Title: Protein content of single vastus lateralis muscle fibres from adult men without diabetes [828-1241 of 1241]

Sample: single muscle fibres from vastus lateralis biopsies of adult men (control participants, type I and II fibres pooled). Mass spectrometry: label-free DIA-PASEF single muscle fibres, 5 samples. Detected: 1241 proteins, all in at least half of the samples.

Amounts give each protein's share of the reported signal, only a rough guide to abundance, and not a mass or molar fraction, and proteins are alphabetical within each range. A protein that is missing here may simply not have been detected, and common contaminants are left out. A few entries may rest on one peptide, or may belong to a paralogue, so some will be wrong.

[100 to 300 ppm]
• ADPRHL1
• ADSS1
• AIMP1
• AK2
• APOA4
• CES2
• CLIP1
• COPS2
• COPS5
• COQ6
• CSTB
• DCTN2
• DNAJA2
• DYNC1LI1
• EIF3L
• ERLIN2
• GHITM
• HHATL
• JPH1
• LANCL1
• LSS
• MAP4
• MCM2
• MRPL12
• MRPL13
• MT-ND1
• MT-ND5
• NID2
• NT5C3A
• PCBP1
• PRDX4
• PRKDC
• PSMB4
• PSMD11
• REEP5
• RHOA
• RPLP1
• RTCB
• SCO1
• SCPEP1
• SGCB
• SGSH
• SMTNL2
• STIM1
• STXBP3
• SURF1
• TPD52L2

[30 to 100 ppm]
• A1BG
• A2M
• AAMDC
• AARS1
• ABCF1
• ABHD16A
• ABLIM2
• ACACB
• ACAD8
• ACAD9
• ACOT9
• ACSL3
• ACTN4
• ACTR10
• AGPAT3
• AIMP2
• ALAD
• ALDH1A1
• ALDH1B1
• ALDH4A1
• ALPK3
• ANK3
• ANP32A
• ANP32E
• ANXA11
• ANXA7
• APOOL
• ARCN1
• ARPC5
• ATIC
• ATL2
• ATP1B4
• BAG2
• BCKDK
• BCS1L
• BTF3L4
• C4A
• C4orf54
• C8A
• CAPN2
• CAPRIN1
• CAPZA1
• CAST
• CAVIN2
• CBR1
• CCT2
• CCT4
• CEFIP
• CEP162
• CFH
• CH507-9B2.3
• CIRBP
• CISD2
• CLASP2
• COL18A1
• COL1A2
• COPS3
• COPS4
• COPS7A
• CP
• CPS1
• CSNK2B
• CTSC
• CUL2
• CUL3
• DDX17
• DDX39B
• DDX3X
• DHRS7C
• DNAJA3
• DNPEP
• DPP3
• DPYSL2
• DTNA
• EEA1
• EHD1
• EIF1
• EIF2S1
• EIF2S2
• EIF3A
• EIF3B
• EIF3C
• EIF3D
• EIF3F
• EIF3I
• EIF4G2
• EIF4H
• EIF5
• ELAVL1
• ELOB
• ELOC
• EMC1
• EMD
• EPRS1
• ERH
• ERP29
• ESYT1
• ETFA
• FARSB
• FILIP1L
• FITM1
• FSD2
• G3BP1
• GBE1
• GLRX
• GLUD1
• GNAS
• GNG12
• GPC1
• GSR
• GSTM3
• H3-3A
• HIBADH
• HIBCH
• HLA-A
• HLA-B
• HLA-DRA
• HMGB1
• HNRNPA3
• HNRNPD
• HNRNPH3
• HNRNPM
• HNRNPR
• HRG
• HSD17B12
• HSD17B4
• HTRA2
• IARS1
• IARS2
• IBA57
• IDH3B
• IDH3G
• IQGAP1
• ITGA1
• IVD
• JCHAIN
• KHDRBS1
• KLHL31
• KPNA1
• KPNA3
• KPNA4
• LAMA4
• LAMTOR3
• LDAF1
• LGALSL
• LIMS1
• LMNB1
• LONP1
• LSM3
• MAIP1
• MAN2A2
• MAPRE2
• MATR3
• MCU
• MIF
• MLIP
• MMUT
• MRPL19
• MRPL46
• MRPL58
• MRPS23
• MRPS31
• MTDH
• MYO1C
• NAP1L1
• NAPA
• NCSTN
• NDUFAF3
• NDUFAF6
• NIPSNAP3B
• NSFL1C
• NUDT5
• PAFAH1B1
• PAICS
• PALMD
• PARP1
• PCBD1
• PCBP2
• PCCB
• PCMT1
• PELO
• PERM1
• PFKL
• PGD
• PGK2
• PIGS
• PLIN2
• PLP2
• PNPT1
• POR
• PPIB
• PPP1R12B
• PPP2R5A
• PRKAB2
• PRKCSH
• PRMT5
• PRPF6
• PRXL2A
• PSMB3
• PSMC5
• PSMC6
• PSMD12
• PSMD6
• PSMD7
• PSME1
• PTCD3
• RAB14
• RAB21
• RAB2A
• RAB6A
• RAP2C
• RARS1
• RBM19
• RBM8A
• RBMX
• RDH13
• RDH14
• RMDN1
• RNH1
• RO60
• RPL13A
• RPL18
• RPL21
• RPL23A
• RPL28
• RPL35
• RPL38
• RPL3L
• RPN2
• RPS10
• RPS13
• RPS14
• RPS17
• RPS2
• RPS23
• RPS27
• RPS28
• RPS6KA3
• S100A1
• SAR1A
• SARS2
• SCFD1
• SCP2
• SEPTIN2
• SERPIND1
• SFPQ
• SGCG
• SH3GLB1
• SIRT3
• SKP1
• SLC1A4
• SLC37A4
• SLC4A1
• SLIRP
• SNTA1
• SNTB2
• SPPL2A
• SPTBN1
• SRI
• SSR4
• STOML2
• SUB1
• SUN1
• SVIL
• SYNC
• TAF15
• TCP1
• TFRC
• TGFBI
• TIMM13
• TIMM21
• TIMM50
• TLN1
• TLN2
• TMEM126A
• TMEM14C
• TMLHE
• TMX3
• TNXB
• TOM1
• TOMM20
• TOMM70
• TRAP1
• TRIM54
• TRIP10
• TSG101
• UBAC1
• UBE2N
• UFD1
• UQCC1
• UQCC2
• USO1
• USP14
• USP15
• USP47
• VARS1
• VPS13C
• VPS26A
• VPS35
• XIRP2
• XRCC6
• YWHAB

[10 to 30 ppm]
• ABRAXAS2
• ANK2
• AP2B1
• APOC3
• BAG6
• CAND1
• CENPV
• CHID1
• DCAF7
• DDAH1
• DENR
• DHX15
• DNAJA4
• EIF2S3
• EIF3E
• ERAP1
• FAM210B
• FERMT2
• FGFR1OP2
• GOSR2
• H2AC21
• HUWE1
• ILF2
• ILF3
• ILK
• ITGA7
• KTN1
• LDHD
• LRRC59
• MAPRE1
• MARS1
• MBNL1
• ME2
• MEMO1
• MOGS
• MRPL21
• MRPL39
• MRPL44
• MRPL49
• NAGK
• OSBPL6
• OXSR1
• PALLD
• PCNP
• PDK2
• PFDN2
• SCFD2
• SDR39U1
• SEC22B
• SERBP1
• SLC2A4
• SND1
• SRP14
• STAT1
• STRN3
• TBC1D4
• TMX1
• TRIM21
• U2AF2
• UBAP2L
• UBQLN1
• UBQLN2
• VKORC1L1

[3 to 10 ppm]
• ARL8B
• H1-10